# Tween-20-extracted membrane organelle fraction of mouse Ba/F3 cells expressing FLT3-ITD in the juxtamembrane domain, untreated (rows 1–235 of 5647)

Mouse Ba/F3 cells, an interleukin-3-dependent pro-B line, were made to depend on FLT3 carrying an internal tandem duplication in the juxtamembrane domain, which is the midostaurin-responsive form. Untreated cells were extracted in six sequential steps. This third fraction was solubilized with Tween-20 after the cytosolic and salt-extractable proteins had been removed, and is expected to hold proteins of membrane-bound organelles.

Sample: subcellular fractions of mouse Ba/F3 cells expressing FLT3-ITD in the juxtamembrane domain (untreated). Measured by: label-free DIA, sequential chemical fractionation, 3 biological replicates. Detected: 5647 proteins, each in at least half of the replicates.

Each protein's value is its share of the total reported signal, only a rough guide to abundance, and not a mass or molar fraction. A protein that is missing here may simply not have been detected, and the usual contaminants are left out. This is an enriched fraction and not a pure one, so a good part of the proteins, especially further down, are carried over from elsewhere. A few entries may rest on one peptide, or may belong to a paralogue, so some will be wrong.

- Calr, Calreticulin [P14211] [3.5%, known location: endoplasmic reticulum and cytoplasm]
- P4hb, Protein disulfide-isomerase [P09103] [3%, known location: endoplasmic reticulum and melanosome]
- Hsp90b1, Endoplasmin [P08113] [2.5%, known location: endoplasmic reticulum and sarcoplasmic reticulum lumen]
- Pdia3, Protein disulfide-isomerase A3 [P27773] [1.9%, known location: endoplasmic reticulum and melanosome]
- Hspa5, Endoplasmic reticulum chaperone BiP [P20029] [1.9%, known location: endoplasmic reticulum and melanosome]
- Hspe1, 10 kDa heat shock protein, mitochondrial [Q64433] [1.7%, known location: mitochondrion]
- Hspa8, Heat shock cognate 71 kDa protein [P63017] [0.96%, known location: cytoplasm and melanosome]
- Pkm, Pyruvate kinase PKM [P52480] [0.94%, known location: cytoplasm and nucleus]
- Pdia6, Protein disulfide-isomerase A6 [Q922R8] [0.87%, known location: endoplasmic reticulum and cell membrane]
- Mif, Macrophage migration inhibitory factor [P34884] [0.85%, known location: secreted and cytoplasm]
- Pfn1, Profilin-1 [P62962] [0.84%, known location: cytoplasm and cytoskeleton]
- Mdh2, Malate dehydrogenase, mitochondrial [P08249] [0.83%, known location: mitochondrion]
- Hsp90ab1, Heat shock protein HSP 90-beta [P11499] [0.79%, known location: cytoplasm and melanosome]
- Pgk1, Phosphoglycerate kinase 1 [P09411] [0.73%, known location: cytoplasm and cytosol]
- Ppia, Peptidyl-prolyl cis-trans isomerase A [P17742] [0.73%, known location: cytoplasm and secreted]
- Hist4h4 [0.65%]
- Tagln2, Transgelin-2 [Q9WVA4] [0.63%]
- Hspa9, Stress-70 protein, mitochondrial [P38647] [0.62%, known location: mitochondrion and nucleus]
- Aldoa, Fructose-bisphosphate aldolase A [P05064] [0.58%, known location: cytoplasm and myofibril]
- Hyou1, Hypoxia up-regulated protein 1 [Q9JKR6] [0.56%, known location: endoplasmic reticulum]
- Ak2, Adenylate kinase 2, mitochondrial [Q9WTP6] [0.55%, known location: mitochondrion]
- Hspd1, 60 kDa heat shock protein, mitochondrial [P63038] [0.54%, known location: mitochondrion]
- Ldha, L-lactate dehydrogenase A chain [P06151] [0.52%, known location: cytoplasm]
- Atp5f1b, ATP synthase F(1) complex catalytic subunit beta, mitochondrial [P56480] [0.52%, known location: mitochondrion]
- Hnrnpa2b1, Heterogeneous nuclear ribonucleoproteins A2/B1 [O88569] [0.5%, known location: nucleus and nucleoplasm]
- Pdia4, Protein disulfide-isomerase A4 [P08003] [0.5%, known location: endoplasmic reticulum and melanosome]
- Prkcsh, Glucosidase 2 subunit beta [O08795] [0.49%, known location: endoplasmic reticulum]
- Hnrnpa1, Heterogeneous nuclear ribonucleoprotein A1 [P49312] [0.45%, known location: nucleus and cytoplasm]
- Ganab, Neutral alpha-glucosidase AB [Q8BHN3] [0.43%, known location: endoplasmic reticulum and Golgi]
- Ly6e, Lymphocyte antigen 6E [Q64253] [0.43%, known location: cell membrane]
- Pgam1, Phosphoglycerate mutase 1 [Q9DBJ1] [0.42%]
- Pcyox1l, Prenylcysteine oxidase 1-like [Q8C7K6] [0.4%, known location: secreted]
- Eef1a1, Elongation factor 1-alpha 1 [P10126] [0.4%, known location: cytoplasm and nucleus]
- Canx, Calnexin [P35564] [0.39%, known location: endoplasmic reticulum and mitochondrion]
- Prdx3, Thioredoxin-dependent peroxide reductase, mitochondrial [P20108] [0.38%, known location: mitochondrion and cytoplasm]
- Scp2, Sterol carrier protein 2 [P32020] [0.37%, known location: cytoplasm and peroxisome]
- Slc25a5, ADP/ATP translocase 2 [P51881] [0.36%, known location: mitochondrion and membrane]
- Ero1a, ERO1-like protein alpha [Q8R180] [0.36%, known location: endoplasmic reticulum and Golgi]
- P4ha1, Prolyl 4-hydroxylase subunit alpha-1 [Q60715] [0.35%, known location: endoplasmic reticulum]
- Hsp90aa1, Heat shock protein HSP 90-alpha [P07901] [0.34%, known location: nucleus and cytoplasm]
- Etfb, Electron transfer flavoprotein subunit beta [Q9DCW4] [0.33%, known location: mitochondrion]
- Tpi1, Triosephosphate isomerase [P17751] [0.32%, known location: cytoplasm]
- Tubb5, Tubulin beta-5 chain [P99024] [0.32%, known location: cytoplasm and cytoskeleton]
- Lgals1, Galectin-1 [P16045] [0.31%, known location: secreted and extracellular space]
- Eno1, Alpha-enolase [P17182] [0.31%, known location: cytoplasm and cell membrane]
- Trap1, Heat shock protein 75 kDa, mitochondrial [Q9CQN1] [0.3%, known location: mitochondrion]
- Prdx5, Peroxiredoxin-5, mitochondrial [P99029] [0.3%, known location: mitochondrion and cytoplasm]
- Aldh2, Aldehyde dehydrogenase, mitochondrial [P47738] [0.29%, known location: mitochondrion]
- Slc25a3, Solute carrier family 25 member 3 [Q8VEM8] [0.28%, known location: mitochondrion]
- Got2, Aspartate aminotransferase, mitochondrial [P05202] [0.28%, known location: mitochondrion and cell membrane]
- Hk2, Hexokinase-2 [O08528] [0.28%, known location: mitochondrion and cytoplasm]
- Aco2, Aconitate hydratase, mitochondrial [Q99KI0] [0.28%, known location: mitochondrion]
- Ncl, Nucleolin [P09405] [0.28%, known location: nucleus and nucleolus]
- Cfl1, Cofilin-1 [P18760] [0.23%, known location: nucleus and cytoplasm]
- Hsd17b4, Peroxisomal multifunctional enzyme type 2 [P51660] [0.23%, known location: peroxisome]
- Hk1, Hexokinase-1 [P17710] [0.23%, known location: mitochondrion and cytoplasm]
- Hnrnpk, Heterogeneous nuclear ribonucleoprotein K [P61979] [0.23%, known location: cytoplasm and nucleus]
- Hnrnpu, Heterogeneous nuclear ribonucleoprotein U [Q8VEK3] [0.23%, known location: nucleus and chromosome]
- Lcp1, Plastin-2 [Q61233] [0.23%, known location: cytoplasm and cytoskeleton]
- Cat, Catalase [P24270] [0.22%, known location: peroxisome]
- Erp29, Endoplasmic reticulum resident protein 29 [P57759] [0.22%, known location: endoplasmic reticulum and melanosome]
- Calu, Calumenin [O35887] [0.22%, known location: endoplasmic reticulum and Golgi]
- Txn, Thioredoxin [P10639] [0.22%, known location: nucleus and cytoplasm]
- Npm1, Nucleophosmin [Q61937] [0.21%, known location: nucleus and nucleolus]
- Idh3a, Isocitrate dehydrogenase [NAD] subunit alpha, mitochondrial [Q9D6R2] [0.21%, known location: mitochondrion]
- Hnrnpf, Heterogeneous nuclear ribonucleoprotein F [Q9Z2X1] [0.21%, known location: nucleus and nucleoplasm]
- Hnrnpab, Heterogeneous nuclear ribonucleoprotein A/B [Q99020] [0.21%, known location: nucleus and cytoplasm]
- Anp32b, Acidic leucine-rich nuclear phosphoprotein 32 family member B [Q9EST5] [0.21%, known location: nucleus]
- Rpsa, Small ribosomal subunit protein uS2 [P14206] [0.21%, known location: cell membrane and cytoplasm]
- Hnrnpc, Heterogeneous nuclear ribonucleoproteins C1/C2 [Q9Z204] [0.2%, known location: nucleus]
- C1qbp, Complement component 1 Q subcomponent-binding protein, mitochondrial [O35658] [0.19%, known location: mitochondrion and nucleus]
- Vcp, Transitional endoplasmic reticulum ATPase [Q01853] [0.18%, known location: cytoplasm and cytosol]
- Shmt2, Serine hydroxymethyltransferase, mitochondrial [Q9CZN7] [0.18%, known location: mitochondrion and cytoplasm]
- Oat, Ornithine aminotransferase, mitochondrial [P29758] [0.18%, known location: mitochondrion]
- Fkbp2, Peptidyl-prolyl cis-trans isomerase FKBP2 [P45878] [0.18%, known location: endoplasmic reticulum]
- Ptgs1, Prostaglandin G/H synthase 1 [P22437] [0.18%, known location: microsome membrane and endoplasmic reticulum]
- Etfa, Electron transfer flavoprotein subunit alpha, mitochondrial [Q99LC5] [0.18%, known location: mitochondrion]
- Tmem109, Voltage-gated monoatomic cation channel TMEM109 [Q3UBX0] [0.17%, known location: nucleus and endoplasmic reticulum]
- Mesd, LRP chaperone MESD [Q9ERE7] [0.17%, known location: endoplasmic reticulum]
- Srsf2, Serine/arginine-rich splicing factor 2 [Q62093] [0.17%, known location: nucleus and nucleoplasm]
- Rtn3, Reticulon-3 [Q9ES97] [0.17%, known location: endoplasmic reticulum and Golgi]
- Rtn4, Reticulon-4 [Q99P72] [0.17%, known location: endoplasmic reticulum and cell membrane]
- Ywhaz, 14-3-3 protein zeta/delta [P63101] [0.16%, known location: cytoplasm and melanosome]
- Pebp1, Phosphatidylethanolamine-binding protein 1 [P70296] [0.16%, known location: cytoplasm]
- Arhgdia, Rho GDP-dissociation inhibitor 1 [Q99PT1] [0.16%, known location: cytoplasm]
- Txndc12, Thioredoxin domain-containing protein 12 [Q9CQU0] [0.16%, known location: endoplasmic reticulum]
- Cox4i1, Cytochrome c oxidase subunit 4 isoform 1, mitochondrial [P19783] [0.15%, known location: mitochondrion]
- Ywhae, 14-3-3 protein epsilon [P62259] [0.15%, known location: nucleus and cytoplasm]
- Rplp2, Large ribosomal subunit protein P2 [P99027] [0.15%]
- Acaa1a, 3-ketoacyl-CoA thiolase A, peroxisomal [Q921H8] [0.15%, known location: peroxisome]
- Txndc5, Thioredoxin domain-containing protein 5 [Q91W90] [0.15%, known location: endoplasmic reticulum]
- Pcbp1, Poly(rC)-binding protein 1 [P60335] [0.15%, known location: nucleus and cytoplasm]
- Tufm, Elongation factor Tu, mitochondrial [Q8BFR5] [0.15%, known location: mitochondrion]
- Eif5a, Eukaryotic translation initiation factor 5A-1 [P63242] [0.15%, known location: cytoplasm and nucleus]
- Anxa2, Annexin A2 [P07356] [0.14%, known location: secreted and extracellular space]
- Ces2g [0.14%]
- Mthfd1l, Monofunctional C1-tetrahydrofolate synthase, mitochondrial [Q3V3R1] [0.14%, known location: mitochondrion]
- Erp44, Endoplasmic reticulum resident protein 44 [Q9D1Q6] [0.14%, known location: endoplasmic reticulum]
- Oxct1, Succinyl-CoA:3-ketoacid coenzyme A transferase 1, mitochondrial [Q9D0K2] [0.14%, known location: mitochondrion]
- Cs, Citrate synthase, mitochondrial [Q9CZU6] [0.14%, known location: mitochondrion]
- Nsdhl, Sterol-4-alpha-carboxylate 3-dehydrogenase, decarboxylating [Q9R1J0] [0.14%, known location: endoplasmic reticulum and lipid droplet]
- Fam136a, Protein FAM136A [Q9CR98] [0.13%]
- Rpl18, Large ribosomal subunit protein eL18 [P35980] [0.13%, known location: cytoplasm and cytosol]
- Cox5a, Cytochrome c oxidase subunit 5A, mitochondrial [P12787] [0.13%, known location: mitochondrion]
- Vdac1, Non-selective voltage-gated ion channel VDAC1 [Q60932] [0.13%, known location: mitochondrion and cell membrane]
- Ak4, Adenylate kinase 4, mitochondrial [Q9WUR9] [0.13%, known location: mitochondrion]
- Colgalt1, Procollagen galactosyltransferase 1 [Q8K297] [0.13%, known location: endoplasmic reticulum]
- Rpl14, Large ribosomal subunit protein eL14 [Q9CR57] [0.13%, known location: cytoplasm]
- Sfxn1, Sideroflexin-1 [Q99JR1] [0.13%, known location: mitochondrion]
- Tln1, Talin-1 [P26039] [0.13%, known location: cell projection and ruffle membrane]
- Prdx1, Peroxiredoxin-1 [P35700] [0.13%, known location: cytoplasm]
- Psat1, Phosphoserine aminotransferase [Q99K85] [0.13%]
- Hnrnpd, Heterogeneous nuclear ribonucleoprotein D0 [Q60668] [0.13%, known location: nucleus and cytoplasm]
- Rps28, Small ribosomal subunit protein eS28 [P62858] [0.12%, known location: cytoplasm and cytosol]
- Fh, Fumarate hydratase, mitochondrial [P97807] [0.12%, known location: mitochondrion and cytoplasm]
- Eif4a1, Eukaryotic initiation factor 4A-I [P60843] [0.12%, known location: cytoplasm and perinuclear region]
- Me2, NAD-dependent malic enzyme, mitochondrial [Q99KE1] [0.12%, known location: mitochondrion]
- Gpi, Glucose-6-phosphate isomerase [P06745] [0.12%, known location: cytoplasm and secreted]
- Fkbp1a, Peptidyl-prolyl cis-trans isomerase FKBP1A [P26883] [0.12%, known location: cytoplasm and cytosol]
- Vat1, Synaptic vesicle membrane protein VAT-1 homolog [Q62465] [0.12%, known location: cytoplasm and mitochondrion]
- Prdx4, Peroxiredoxin-4 [O08807] [0.12%, known location: cytoplasm and endoplasmic reticulum]
- Eef1g, Elongation factor 1-gamma [Q9D8N0] [0.12%]
- Sdhb, Succinate dehydrogenase [ubiquinone] iron-sulfur subunit, mitochondrial [Q9CQA3] [0.12%, known location: mitochondrion]
- Dnajb11, DnaJ homolog subfamily B member 11 [Q99KV1] [0.12%, known location: endoplasmic reticulum]
- Rpl7a, Large ribosomal subunit protein eL8 [P12970] [0.12%, known location: cytoplasm]
- Nucb1, Nucleobindin-1 [Q02819] [0.12%, known location: Golgi and cytoplasm]
- Stmn1, Stathmin [P54227] [0.12%, known location: cytoplasm and cytoskeleton]
- Rpl27a, Large ribosomal subunit protein uL15 [P14115] [0.11%, known location: cytoplasm]
- Capg, Macrophage-capping protein [P24452] [0.11%, known location: nucleus and cytoplasm]
- Rap1b, Ras-related protein Rap-1b [Q99JI6] [0.11%, known location: cell membrane and cytoplasm]
- Rps3, Small ribosomal subunit protein uS3 [P62908] [0.11%, known location: cytoplasm and nucleus]
- Suclg1, Succinate--CoA ligase [ADP/GDP-forming] subunit alpha, mitochondrial [Q9WUM5] [0.11%, known location: mitochondrion]
- Hist1h1e [0.11%]
- Idh3b [0.11%]
- Rps14, Small ribosomal subunit protein uS11 [P62264] [0.11%, known location: cytoplasm and nucleus]
- Mtco2, Cytochrome c oxidase subunit 2 [P00405] [0.11%, known location: mitochondrion]
- Uggt1, UDP-glucose:glycoprotein glucosyltransferase 1 [Q6P5E4] [0.11%, known location: endoplasmic reticulum]
- Mroh6 [0.11%]
- Rpl4, Large ribosomal subunit protein uL4 [Q9D8E6] [0.11%, known location: cytoplasm]
- Anp32a, Acidic leucine-rich nuclear phosphoprotein 32 family member A [O35381] [0.11%, known location: nucleus and cytoplasm]
- Ptges3, Prostaglandin E synthase 3 [Q9R0Q7] [0.11%, known location: cytoplasm]
- Phb2, Prohibitin-2 [O35129] [0.11%, known location: mitochondrion and cytoplasm]
- Rab7a, Ras-related protein Rab-7a [P51150] [0.11%, known location: cytoplasmic vesicle and phagosome membrane]
- Cnpy2, Protein canopy homolog 2 [Q9QXT0] [0.11%, known location: endoplasmic reticulum]
- Myh9, Myosin-9 [Q8VDD5] [0.11%, known location: cytoplasm and cytoskeleton]
- Gsto1, Glutathione S-transferase omega-1 [O09131] [0.1%, known location: cytoplasm and cytosol]
- Rpl13, Large ribosomal subunit protein eL13 [P47963] [0.1%, known location: cytoplasm]
- Afg3l1, Mitochondrial inner membrane m-AAA protease component AFG3L1 [Q920A7] [0.1%, known location: mitochondrion]
- Tkt, Transketolase [P40142] [0.1%]
- Hnrnpl, Heterogeneous nuclear ribonucleoprotein L [Q8R081] [0.1%, known location: nucleus and nucleoplasm]
- Vdac2, Non-selective voltage-gated ion channel VDAC2 [Q60930] [0.1%, known location: mitochondrion and membrane]
- Glrx5, Glutaredoxin-related protein 5, mitochondrial [Q80Y14] [0.1%, known location: mitochondrion]
- Rack1, Small ribosomal subunit protein RACK1 [P68040] [0.1%, known location: cell membrane and cytoplasm]
- Slc2a3, Solute carrier family 2, facilitated glucose transporter member 3 [P32037] [0.1%, known location: cell membrane and perikaryon]
- Set, Protein SET [Q9EQU5] [0.099%, known location: cytoplasm and cytosol]
- Rps8, Small ribosomal subunit protein eS8 [P62242] [0.098%, known location: cytoplasm and membrane]
- Ddx39a, ATP-dependent RNA helicase DDX39A [Q8VDW0] [0.097%, known location: nucleus and cytoplasm]
- Hnrnpa0, Heterogeneous nuclear ribonucleoprotein A0 [Q9CX86] [0.097%, known location: nucleus]
- Cct8, T-complex protein 1 subunit theta [P42932] [0.096%, known location: cytoplasm and cytoskeleton]
- Rps13, Small ribosomal subunit protein uS15 [P62301] [0.096%, known location: cytoplasm and nucleus]
- Stip1, Stress-induced-phosphoprotein 1 [Q60864] [0.096%, known location: cytoplasm and nucleus]
- Sod2, Superoxide dismutase [Mn], mitochondrial [P09671] [0.095%, known location: mitochondrion]
- Bsg, Basigin [P18572] [0.095%, known location: cell membrane and photoreceptor inner segment]
- Sdha, Succinate dehydrogenase [ubiquinone] flavoprotein subunit, mitochondrial [Q8K2B3] [0.095%, known location: mitochondrion]
- Cyb5b, Cytochrome b5 type B [Q9CQX2] [0.095%, known location: mitochondrion]
- Pon3, Serum paraoxonase/lactonase 3 [Q62087] [0.095%, known location: secreted and extracellular space]
- Rps25, Small ribosomal subunit protein eS25 [P62852] [0.095%, known location: cytoplasm]
- Ccdc58 [0.094%]
- Pgd, 6-phosphogluconate dehydrogenase, decarboxylating [Q9DCD0] [0.093%, known location: cytoplasm]
- Phgdh, D-3-phosphoglycerate dehydrogenase [Q61753] [0.093%]
- Eef2, Elongation factor 2 [P58252] [0.093%, known location: cytoplasm and nucleus]
- Hadhb, Trifunctional enzyme subunit beta, mitochondrial [Q99JY0] [0.093%, known location: mitochondrion and endoplasmic reticulum]
- Cycs, Cytochrome c, somatic [P62897] [0.093%, known location: mitochondrion]
- Ak3, GTP:AMP phosphotransferase AK3, mitochondrial [Q9WTP7] [0.092%, known location: mitochondrion]
- Rpl12, Large ribosomal subunit protein uL11 [P35979] [0.092%, known location: cytoplasm]
- Prdx6, Peroxiredoxin-6 [O08709] [0.092%, known location: cytoplasm and lysosome]
- Ppib, Peptidyl-prolyl cis-trans isomerase B [P24369] [0.092%, known location: endoplasmic reticulum and melanosome]
- Sdf2l1, Stromal cell-derived factor 2-like protein 1 [Q9ESP1] [0.091%, known location: endoplasmic reticulum]
- Rps6, Small ribosomal subunit protein eS6 [P62754] [0.09%, known location: cytoplasm and nucleus]
- Suclg2, Succinate--CoA ligase [GDP-forming] subunit beta, mitochondrial [Q9Z2I8] [0.09%, known location: mitochondrion]
- Glud1, Glutamate dehydrogenase 1, mitochondrial [P26443] [0.09%, known location: mitochondrion and endoplasmic reticulum]
- Acat1, Acetyl-CoA acetyltransferase, mitochondrial [Q8QZT1] [0.088%, known location: mitochondrion]
- Phb [0.088%]
- Naca [0.087%]
- Rcn1, Reticulocalbin-1 [Q05186] [0.087%, known location: endoplasmic reticulum]
- Hibadh, 3-hydroxyisobutyrate dehydrogenase, mitochondrial [Q99L13] [0.087%, known location: mitochondrion]
- Rps3a, Small ribosomal subunit protein eS1 [P97351] [0.087%, known location: cytoplasm and nucleus]
- Mydgf, Myeloid-derived growth factor [Q9CPT4] [0.086%, known location: secreted and endoplasmic reticulum]
- Park7, Parkinson disease protein 7 homolog [Q99LX0] [0.086%, known location: cell membrane and cytoplasm]
- Manf, Mesencephalic astrocyte-derived neurotrophic factor [Q9CXI5] [0.086%, known location: secreted and endoplasmic reticulum]
- Cbx3, Chromobox protein homolog 3 [P23198] [0.086%, known location: nucleus]
- Hmgb1, High mobility group protein B1 [P63158] [0.086%, known location: nucleus and cytoplasm]
- Uqcrc1, Cytochrome b-c1 complex subunit 1, mitochondrial [Q9CZ13] [0.085%, known location: mitochondrion]
- Tardbp, TAR DNA-binding protein 43 [Q921F2] [0.085%, known location: nucleus and cytoplasm]
- Cct2, T-complex protein 1 subunit beta [P80314] [0.085%, known location: cytoplasm]
- Srsf1, Serine/arginine-rich splicing factor 1 [Q6PDM2] [0.085%, known location: cytoplasm and nucleus]
- Rpn1, Dolichyl-diphosphooligosaccharide--protein glycosyltransferase subunit 1 [Q91YQ5] [0.084%, known location: endoplasmic reticulum]
- Cox6c, Cytochrome c oxidase subunit 6C [Q9CPQ1] [0.084%, known location: mitochondrion]
- Pcna, Proliferating cell nuclear antigen [P17918] [0.083%, known location: nucleus]
- Rab15, Ras-related protein Rab-15 [Q8K386] [0.083%, known location: cell membrane]
- Ddx5, Probable ATP-dependent RNA helicase DDX5 [Q61656] [0.082%, known location: nucleus and nucleolus]
- Vapa, Vesicle-associated membrane protein-associated protein A [Q9WV55] [0.082%, known location: endoplasmic reticulum and cell membrane]
- Hnrnph1, Heterogeneous nuclear ribonucleoprotein H [O35737] [0.082%, known location: nucleus and nucleoplasm]
- Nsf, Vesicle-fusing ATPase [P46460] [0.081%, known location: cytoplasm]
- Rps9, Small ribosomal subunit protein uS4 [Q6ZWN5] [0.081%, known location: cytoplasm and nucleus]
- Atp1b3, Sodium/potassium-transporting ATPase subunit beta-3 [P97370] [0.08%, known location: apical cell membrane and basolateral cell membrane]
- Mrpl12, Large ribosomal subunit protein bL12m [Q9DB15] [0.08%, known location: mitochondrion]
- Capza1, F-actin-capping protein subunit alpha-1 [P47753] [0.08%, known location: cytoplasm and cytoskeleton]
- Vdac3, Non-selective voltage-gated ion channel VDAC3 [Q60931] [0.079%, known location: mitochondrion and membrane]
- Rab5c, Ras-related protein Rab-5C [P35278] [0.079%, known location: cell membrane and early endosome membrane]
- Slc3a2, Amino acid transporter heavy chain SLC3A2 [P10852] [0.078%, known location: apical cell membrane and cell membrane]
- Pdha1, Pyruvate dehydrogenase E1 component subunit alpha, somatic form, mitochondrial [P35486] [0.077%, known location: mitochondrion]
- Lonp1, Lon protease homolog, mitochondrial [Q8CGK3] [0.077%, known location: mitochondrion]
- Trim28, Transcription intermediary factor 1-beta [Q62318] [0.077%, known location: nucleus]
- Gls, Glutaminase kidney isoform, mitochondrial [D3Z7P3] [0.077%, known location: mitochondrion and cytoplasm]
- Dld, Dihydrolipoyl dehydrogenase, mitochondrial [O08749] [0.077%, known location: mitochondrion and nucleus]
- Rpl26, Large ribosomal subunit protein uL24 [P61255] [0.076%, known location: cytoplasm]
- Rab6a, Ras-related protein Rab-6A [P35279] [0.076%, known location: Golgi and cytoplasmic vesicle]
- Atp1a1, Sodium/potassium-transporting ATPase subunit alpha-1 [Q8VDN2] [0.076%, known location: cell membrane and basolateral cell membrane]
- Cnbp, CCHC-type zinc finger nucleic acid binding protein [P53996] [0.076%, known location: nucleus and cytoplasm]
- Hmgb2, High mobility group protein B2 [P30681] [0.075%, known location: nucleus and chromosome]
- Nap1l1, Nucleosome assembly protein 1-like 1 [P28656] [0.074%, known location: nucleus and cytoplasm]
- Rplp0, Large ribosomal subunit protein uL10 [P14869] [0.074%, known location: nucleus and cytoplasm]
- Ssr1, Translocon-associated protein subunit alpha [Q9CY50] [0.074%, known location: endoplasmic reticulum]
- Ndufs1, NADH-ubiquinone oxidoreductase 75 kDa subunit, mitochondrial [Q91VD9] [0.074%, known location: mitochondrion]
- Hspa13, Heat shock 70 kDa protein 13 [Q8BM72] [0.073%, known location: microsome and endoplasmic reticulum]
- Srsf7, Serine/arginine-rich splicing factor 7 [Q8BL97] [0.073%, known location: nucleus and cytoplasm]
- Atl3, Atlastin-3 [Q91YH5] [0.073%, known location: endoplasmic reticulum]
- Cct3, T-complex protein 1 subunit gamma [P80318] [0.073%, known location: cytoplasm]
- Idh2, Isocitrate dehydrogenase [NADP], mitochondrial [P54071] [0.073%, known location: mitochondrion]
- Ftl1, Ferritin light chain 1 [P29391] [0.072%, known location: cytoplasm and cytoplasmic vesicle]
- Mdh1, Malate dehydrogenase, cytoplasmic [P14152] [0.072%, known location: cytoplasm and cytosol]
- Hnrnpm, Heterogeneous nuclear ribonucleoprotein M [Q9D0E1] [0.072%, known location: nucleus]
- Tmed10, Transmembrane emp24 domain-containing protein 10 [Q9D1D4] [0.071%, known location: endoplasmic reticulum and Golgi]
- Rps15a, Small ribosomal subunit protein uS8 [P62245] [0.071%, known location: cytoplasm and nucleus]

Calreticulin, protein disulfide-isomerases (P4hb, Pdia3, Pdia4, Pdia6), endoplasmin, BiP and Hyou1 lead the list, reflecting the lumen of the endoplasmic reticulum. Mitochondrial proteins such as Hspe1, Mdh2, Hspa9 and Hspd1 are also prominent. Glycolytic enzymes and histone H4 show that the sequential extraction does not fully separate compartments.